**Uncharacterized protein (PON2) in Cavia porcellus**

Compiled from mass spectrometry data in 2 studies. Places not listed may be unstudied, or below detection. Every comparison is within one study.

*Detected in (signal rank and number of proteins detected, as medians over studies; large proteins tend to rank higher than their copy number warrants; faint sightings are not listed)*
- sclera — #1300 of 6100 (1 study)
- choroid — #1400 of 6700 (1 study)
- cochlea — #740 of 1300 (1 study)
- retina — #2300 of 6600 (1 study)